**Chlorocebus sabaeus RTCA RNA 3'-terminal phosphate cyclase**

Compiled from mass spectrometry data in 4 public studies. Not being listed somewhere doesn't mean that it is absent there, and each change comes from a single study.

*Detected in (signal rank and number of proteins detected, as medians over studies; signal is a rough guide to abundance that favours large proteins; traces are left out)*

- Vero E6 cells (Chlorocebus sabaeus with Severe acute respiratory syndrome coronavirus 2)  rank 1400 of 4400 (3 studies, 990 to 1600)
- Vero E6 cells  rank 1700 of 6100 (1 study)
- COS-7 cells  rank 2400 of 7900 (1 study)